Small molecules identified in pomelo peel (Citrus maxima)

Frozen peel of pomelo, the largest citrus fruit, was extracted with ethanol and analysed by reverse-phase liquid chromatography with tandem mass spectrometry in positive ion mode. Compounds were named by library matching of fragment spectra. Commercial citrus is commonly treated after harvest with fungicides, which remain mostly on the peel.

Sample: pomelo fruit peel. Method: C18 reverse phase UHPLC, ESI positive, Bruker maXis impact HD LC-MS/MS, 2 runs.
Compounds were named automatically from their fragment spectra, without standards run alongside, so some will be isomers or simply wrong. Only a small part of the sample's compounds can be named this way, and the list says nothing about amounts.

5-Hydroxythiabendazole: identified in 2 of 2 runs; Feruloylagmatine: identified in 2 of 2 runs; Feruloylputrescine: identified in 2 of 2 runs; Imazalil: identified in 2 of 2 runs; Meranzin: identified in 2 of 2 runs; Thiabendazole: identified in 2 of 2 runs; Tryptophan: identified in 2 of 2 runs; Phenylalanine: identified in 1 of 2 runs.

Thiabendazole and imazalil are postharvest fungicides, and 5-hydroxythiabendazole is a breakdown product of thiabendazole, so these are residues and not plant products. Meranzin is a citrus coumarin, and feruloylputrescine and feruloylagmatine are hydroxycinnamic acid amides known from citrus tissues.